# Human ReNcell neural progenitors in 3D culture: day 8 versus day 0 of neuronal induction (rows 1–168 of 2695)

ReNcell VM is a human neural progenitor line from fetal ventral midbrain, immortalised with v-myc, that differentiates into neurons and astrocytes. In this comparison, cells kept in a 3D-optimised culture system for eight days of neuronal induction are set against 3D cultures at day 0.

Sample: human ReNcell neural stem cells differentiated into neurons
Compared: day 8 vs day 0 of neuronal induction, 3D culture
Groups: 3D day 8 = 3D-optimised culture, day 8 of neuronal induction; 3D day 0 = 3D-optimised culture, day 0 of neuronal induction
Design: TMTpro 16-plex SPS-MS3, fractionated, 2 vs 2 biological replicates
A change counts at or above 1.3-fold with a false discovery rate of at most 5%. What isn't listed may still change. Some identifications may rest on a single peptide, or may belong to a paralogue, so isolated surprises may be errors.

Of 7293 proteins tested, 1482 were higher and 1213 lower in “3D day 8” than in “3D day 0”.

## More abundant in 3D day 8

| symbol | protein | fold | same direction in | q |
| --- | --- | --- | --- | --- |
| BBOX1 | Gamma-butyrobetaine dioxygenase | 22× | 2/2 | 0.03 |
| HEPACAM | Hepatic and glial cell adhesion molecule | 18× | 2/2 | 0.01 |
| TNR | Tenascin-R | 12× | 2/2 | 0.01 |
| CALB1 | Calbindin | 10× | 2/2 | 0.01 |
| ADCY2 | Adenylate cyclase type 2 | 10× | 2/2 | 0.01 |
| NCAN | Neurocan core protein | 9.5× | 2/2 | 0.01 |
| DHRS3 | Short-chain dehydrogenase/reductase 3 | 9.5× | 2/2 | 0.01 |
| ADCY7 | Adenylate cyclase type 7 | 8.7× | 2/2 | 0.01 |
| ACSL6 | Long-chain-fatty-acid--CoA ligase 6 | 8.6× | 2/2 | 0.01 |
| APOE | Apolipoprotein E | 8.5× | 2/2 | 0.01 |
| ANOS1 | Anosmin-1 | 8.3× | 2/2 | 0.01 |
| DTHD1 | Death domain-containing protein 1 | 8.2× | 2/2 | 0.01 |
| ADCY8 | Adenylate cyclase type 8 | 8× | 2/2 | 0.01 |
| EPHB1 | Ephrin type-B receptor 1 | 7.7× | 2/2 | 0.01 |
| AQP4 | Aquaporin-4 | 7.6× | 2/2 | 0.01 |
| CRLF1 | Cytokine receptor-like factor 1 | 7.6× | 2/2 | 0.01 |
| VEPH1 | Ventricular zone-expressed PH domain-containing protein homolog 1 | 7.3× | 2/2 | 0.01 |
| NTRK2 | BDNF/NT-3 growth factors receptor | 7.1× | 2/2 | 0.01 |
| KCNN3 | Small conductance calcium-activated potassium channel protein 3 | 7.1× | 2/2 | 0.01 |
| CDO1 | Cysteine dioxygenase type 1 | 6.9× | 2/2 | 0.01 |
| PHYHIPL | Phytanoyl-CoA hydroxylase-interacting protein-like | 6.8× | 2/2 | 0.01 |
| EGFR | Epidermal growth factor receptor | 6.6× | 2/2 | 0.01 |
| MFGE8 | Lactadherin | 6.6× | 2/2 | 0.01 |
| S1PR1 | Sphingosine 1-phosphate receptor 1 | 6.4× | 2/2 | 0.01 |
| CALB2 | Calretinin | 6.4× | 2/2 | 0.01 |
| SEPTIN3 | Neuronal-specific septin-3 | 6.2× | 2/2 | 0.01 |
| PPP2R2B | Serine/threonine-protein phosphatase 2A 55 kDa regulatory subunit B beta isoform | 6× | 2/2 | 0.01 |
| TGFB2 | Transforming growth factor beta-2 proprotein | 6× | 2/2 | 0.01 |
| SMOC1 | SPARC-related modular calcium-binding protein 1 | 6× | 2/2 | 0.01 |
| PGAM2 | Phosphoglycerate mutase 2 | 5.8× | 2/2 | 0.04 |
| ANKRD30A | Ankyrin repeat domain-containing protein 30A | 5.8× | 2/2 | 0.01 |
| INS | Insulin | 5.8× | 2/2 | 0.01 |
| CSPG5 | Chondroitin sulfate proteoglycan 5 | 5.8× | 2/2 | 0.01 |
| VCAM1 | Vascular cell adhesion protein 1 | 5.7× | 2/2 | 0.01 |
| SLC1A4 | Neutral amino acid transporter A | 5.5× | 2/2 | 0.01 |
| FGL2 | Fibroleukin | 5.5× | 2/2 | 0.01 |
| ABCA1 | Phospholipid-transporting ATPase ABCA1 | 5.4× | 2/2 | 0.01 |
| IRAG1 | Inositol 1,4,5-triphosphate receptor associated 1 | 5.4× | 2/2 | 0.01 |
| MANEA | Glycoprotein endo-alpha-1,2-mannosidase | 5.4× | 2/2 | 0.04 |
| BCAN | Brevican core protein | 5.3× | 2/2 | 0.01 |
| ALDH6A1 | Methylmalonate-semialdehyde/malonate-semialdehyde dehydrogenase [acylating], mitochondrial | 5.2× | 2/2 | 0.01 |
| AGRN | Agrin | 4.9× | 2/2 | 0.01 |
| PPP1R1B | Protein phosphatase 1 regulatory subunit 1B | 4.9× | 2/2 | 0.03 |
| GNAO1 | Guanine nucleotide-binding protein G(o) subunit alpha | 4.9× | 2/2 | 0.01 |
| MAOB | Amine oxidase [flavin-containing] B | 4.9× | 2/2 | 0.01 |
| ABAT | 4-aminobutyrate aminotransferase, mitochondrial | 4.9× | 2/2 | 0.01 |
| C11orf96 | Uncharacterized protein C11orf96 | 4.8× | 2/2 | 0.01 |
| AKR1C1 | Aldo-keto reductase family 1 member C1 | 4.8× | 2/2 | 0.02 |
| MAPT | Microtubule-associated protein tau | 4.7× | 2/2 | 0.03 |
| DCX | Neuronal migration protein doublecortin | 4.7× | 2/2 | 0.01 |
| AKR1D1 | Aldo-keto reductase family 1 member D1 | 4.6× | 2/2 | 0.01 |
| CRISPLD1 | Cysteine-rich secretory protein LCCL domain-containing 1 | 4.6× | 2/2 | 0.01 |
| FZD2 | Frizzled-2 | 4.6× | 2/2 | 0.01 |
| ADCYAP1R1 | Pituitary adenylate cyclase-activating polypeptide type I receptor | 4.6× | 2/2 | 0.01 |
| SNCAIP | Synphilin-1 | 4.6× | 2/2 | 0.01 |
| SLC15A2 | Solute carrier family 15 member 2 | 4.5× | 2/2 | 0.01 |
| TGM2 | Protein-glutamine gamma-glutamyltransferase 2 | 4.4× | 2/2 | 0.01 |
| GPR37L1 | G-protein coupled receptor 37-like 1 | 4.4× | 2/2 | 0.01 |
| HROB | Homologous recombination OB-fold protein | 4.4× | 2/2 | 0.01 |
| ALDH1L1 | Cytosolic 10-formyltetrahydrofolate dehydrogenase | 4.4× | 2/2 | 0.01 |
| NEBL | Nebulette | 4.4× | 2/2 | 0.01 |
| WNT5A | Protein Wnt-5a | 4.3× | 2/2 | 0.01 |
| CLU | Clusterin | 4.3× | 2/2 | 0.01 |
| AKR1C3 | Aldo-keto reductase family 1 member C3 | 4.3× | 2/2 | 0.01 |
| BAIAP3 | BAI1-associated protein 3 | 4.2× | 2/2 | 0.01 |
| SYNPO | Synaptopodin | 4.2× | 2/2 | 0.01 |
| FBLL1 | RNA 2'-O-methyltransferase FBLL1 | 4.2× | 2/2 | 0.01 |
| PLPP1 | Phospholipid phosphatase 1 | 4.1× | 2/2 | 0.05 |
| PPARD | Peroxisome proliferator-activated receptor delta | 4.1× | 2/2 | 0.01 |
| GM2A | Ganglioside GM2 activator | 4× | 2/2 | 0.02 |
| PLXNA2 | Plexin-A2 | 4× | 2/2 | 0.01 |
| COL26A1 | Collagen alpha-1(XXVI) chain | 4× | 2/2 | 0.01 |
| SLC4A4 | Electrogenic sodium bicarbonate cotransporter 1 | 4× | 2/2 | 0.01 |
| TMCC3 | Transmembrane and coiled-coil domain protein 3 | 4× | 2/2 | 0.01 |
| TPPP | Tubulin polymerization-promoting protein | 3.9× | 2/2 | 0.01 |
| GDPD2 | Glycerophosphoinositol inositolphosphodiesterase GDPD2 | 3.9× | 2/2 | 0.01 |
| SCGN | Secretagogin | 3.9× | 2/2 | 0.01 |
| LIPG | Endothelial lipase | 3.9× | 2/2 | 0.02 |
| QPRT | Nicotinate-nucleotide pyrophosphorylase [carboxylating] | 3.9× | 2/2 | 0.01 |
| DNAH8 | Dynein axonemal heavy chain 8 | 3.8× | 2/2 | 0.01 |
| C2orf72 | Uncharacterized protein C2orf72 | 3.8× | 2/2 | 0.01 |
| PLXNA4 | Plexin-A4 | 3.8× | 2/2 | 0.01 |
| MAOA | Amine oxidase [flavin-containing] A | 3.8× | 2/2 | 0.01 |
| HKDC1 | Hexokinase HKDC1 | 3.8× | 2/2 | 0.01 |

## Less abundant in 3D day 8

| gene | protein name | fold | same direction in | q |
| --- | --- | --- | --- | --- |
| LZTS1 | Leucine zipper putative tumor suppressor 1 | 7× | 2/2 | 0.01 |
| KIFC1 | Kinesin-like protein KIFC1 | 5.7× | 2/2 | 0.01 |
| ID1 | DNA-binding protein inhibitor ID-1 | 5.7× | 2/2 | 0.01 |
| GMNN | Geminin | 5.6× | 2/2 | 0.01 |
| RRM2 | Ribonucleoside-diphosphate reductase subunit M2 | 5.1× | 2/2 | 0.02 |
| DCBLD2 | Discoidin, CUB and LCCL domain-containing protein 2 | 4× | 2/2 | 0.01 |
| YBX3 | Y-box-binding protein 3 | 3.9× | 2/2 | 0.01 |
| LIMD2 | LIM domain-containing protein 2 | 3.7× | 2/2 | 0.01 |
| RGS10 | Regulator of G-protein signaling 10 | 3.6× | 2/2 | 0.01 |
| CMC2 | COX assembly mitochondrial protein 2 homolog | 3.6× | 2/2 | 0.01 |
| IGFBP5 | Insulin-like growth factor-binding protein 5 | 3.5× | 2/2 | 0.01 |
| S100A4 | Protein S100-A4 | 3.5× | 2/2 | 0.01 |
| CENPU | Centromere protein U | 3.3× | 2/2 | 0.01 |
| TPX2 | Targeting protein for Xklp2 | 3.2× | 2/2 | 0.01 |
| PNMA2 | Paraneoplastic antigen Ma2 | 3.2× | 2/2 | 0.01 |
| RGS14 | Regulator of G-protein signaling 14 | 3.2× | 2/2 | 0.01 |
| TRIR | Telomerase RNA component interacting RNase | 3.1× | 2/2 | 0.01 |
| SEMA7A | Semaphorin-7A | 3.1× | 2/2 | 0.01 |
| DHPS | Deoxyhypusine synthase | 3.1× | 2/2 | 0.01 |
| MKI67 | Proliferation marker protein Ki-67 | 3× | 2/2 | 0.01 |
| FBLN2 | Fibulin-2 | 3× | 2/2 | 0.01 |
| CHEK1 | Serine/threonine-protein kinase Chk1 | 3× | 2/2 | 0.01 |
| CKAP2 | Cytoskeleton-associated protein 2 | 3× | 2/2 | 0.02 |
| GINS3 | DNA replication complex GINS protein PSF3 | 3× | 2/2 | 0.02 |
| DUSP6 | Dual specificity protein phosphatase 6 | 3× | 2/2 | 0.02 |
| TOP2A | DNA topoisomerase 2-alpha | 3× | 2/2 | 0.01 |
| ARAP3 | Arf-GAP with Rho-GAP domain, ANK repeat and PH domain-containing protein 3 | 3× | 2/2 | 0.02 |
| CHAF1A | Chromatin assembly factor 1 subunit A | 2.9× | 2/2 | 0.01 |
| GPATCH4 | G patch domain-containing protein 4 | 2.9× | 2/2 | 0.01 |
| GSKIP | GSK3B-interacting protein | 2.9× | 2/2 | 0.04 |
| JPT1 | Jupiter microtubule associated homolog 1 | 2.8× | 2/2 | 0.01 |
| DNAJC9 | DnaJ homolog subfamily C member 9 | 2.8× | 2/2 | 0.01 |
| CDCA7L | Cell division cycle-associated 7-like protein | 2.8× | 2/2 | 0.01 |
| CCNB1 | G2/mitotic-specific cyclin-B1 | 2.8× | 2/2 | 0.01 |
| GINS1 | DNA replication complex GINS protein PSF1 | 2.8× | 2/2 | 0.01 |
| PINX1 | PIN2/TERF1-interacting telomerase inhibitor 1 | 2.8× | 2/2 | 0.01 |
| COA5 | Cytochrome c oxidase assembly factor 5 | 2.8× | 2/2 | 0.02 |
| RRP36 | Ribosomal RNA processing protein 36 homolog | 2.8× | 2/2 | 0.01 |
| FBLIM1 | Filamin-binding LIM protein 1 | 2.8× | 2/2 | 0.01 |
| PCNA | Proliferating cell nuclear antigen | 2.8× | 2/2 | 0.01 |
| CCND1 | G1/S-specific cyclin-D1 | 2.8× | 2/2 | 0.01 |
| ANP32B | Acidic leucine-rich nuclear phosphoprotein 32 family member B | 2.8× | 2/2 | 0.01 |
| WEE1 | Wee1-like protein kinase | 2.7× | 2/2 | 0.01 |
| AIF1L | Allograft inflammatory factor 1-like | 2.7× | 2/2 | 0.01 |
| HPRT1 | Hypoxanthine-guanine phosphoribosyltransferase | 2.7× | 2/2 | 0.01 |
| RBIS | Ribosomal biogenesis factor | 2.7× | 2/2 | 0.01 |
| CENPH | Centromere protein H | 2.7× | 2/2 | 0.03 |
| FOSL1 | Fos-related antigen 1 | 2.6× | 2/2 | 0.01 |
| TNFRSF12A | Tumor necrosis factor receptor superfamily member 12A | 2.6× | 2/2 | 0.02 |
| NOP16 | Nucleolar protein 16 | 2.6× | 2/2 | 0.01 |
| SPAG7 | Sperm-associated antigen 7 | 2.6× | 2/2 | 0.01 |
| GRB10 | Growth factor receptor-bound protein 10 | 2.6× | 2/2 | 0.01 |
| CFDP1 | Craniofacial development protein 1 | 2.6× | 2/2 | 0.01 |
| SLC26A2 | Sulfate transporter | 2.5× | 2/2 | 0.01 |
| SCG2 | Secretogranin-2 | 2.5× | 2/2 | 0.01 |
| DLGAP5 | Disks large-associated protein 5 | 2.5× | 2/2 | 0.01 |
| ATAD2 | ATPase family AAA domain-containing protein 2 | 2.5× | 2/2 | 0.01 |
| LTV1 | Protein LTV1 homolog | 2.5× | 2/2 | 0.01 |
| BTF3 | Transcription factor BTF3 | 2.5× | 2/2 | 0.02 |
| LHFPL3 | LHFPL tetraspan subfamily member 3 protein | 2.5× | 2/2 | 0.02 |
| DCTPP1 | dCTP pyrophosphatase 1 | 2.5× | 2/2 | 0.01 |
| NOL7 | U3 small nucleolar RNA-associated protein NOL7 | 2.5× | 2/2 | 0.01 |
| EIF4EBP1 | Eukaryotic translation initiation factor 4E-binding protein 1 | 2.4× | 2/2 | 0.04 |
| STX10 | Syntaxin-10 | 2.4× | 2/2 | 0.01 |
| IGFBP2 | Insulin-like growth factor-binding protein 2 | 2.4× | 2/2 | 0.01 |
| CRYBG1 | Beta/gamma crystallin domain-containing protein 1 | 2.4× | 2/2 | 0.01 |
| RNASEH2A | Ribonuclease H2 subunit A | 2.4× | 2/2 | 0.01 |
| MCM6 | DNA replication licensing factor MCM6 | 2.4× | 2/2 | 0.01 |
| NUF2 | Kinetochore protein Nuf2 | 2.4× | 2/2 | 0.01 |
| ABRAXAS1 | BRCA1-A complex subunit Abraxas 1 | 2.4× | 2/2 | 0.01 |
| FANCI | Fanconi anemia group I protein | 2.4× | 2/2 | 0.01 |
| ARHGEF2 | Rho guanine nucleotide exchange factor 2 | 2.4× | 2/2 | 0.01 |
| EXOSC7 | Exosome complex component RRP42 | 2.4× | 2/2 | 0.01 |
| SPRY1 | Protein sprouty homolog 1 | 2.4× | 2/2 | 0.01 |
| JPT2 | Jupiter microtubule associated homolog 2 | 2.4× | 2/2 | 0.02 |
| TNRC6A | Trinucleotide repeat-containing gene 6A protein | 2.4× | 2/2 | 0.01 |
| SH3KBP1 | SH3 domain-containing kinase-binding protein 1 | 2.4× | 2/2 | 0.01 |
| YTHDF2 | YTH domain-containing family protein 2 | 2.4× | 2/2 | 0.02 |
| JUND | Transcription factor JunD | 2.4× | 2/2 | 0.01 |
| GTF2A2 | Transcription initiation factor IIA subunit 2 | 2.4× | 2/2 | 0.01 |
| UBE2G1 | Ubiquitin-conjugating enzyme E2 G1 | 2.4× | 2/2 | 0.01 |
| HLTF | Helicase-like transcription factor | 2.4× | 2/2 | 0.01 |
| MCM3 | DNA replication licensing factor MCM3 | 2.3× | 2/2 | 0.02 |
| NRBF2 | Nuclear receptor-binding factor 2 | 2.3× | 2/2 | 0.02 |

Astrocyte-associated proteins such as HEPACAM, AQP4, APOE and MFGE8 increase, as do the calcium-binding neuronal proteins CALB1 and CALB2. Replication and mitotic proteins such as RRM2, GMNN, TPX2 and MKI67 decline.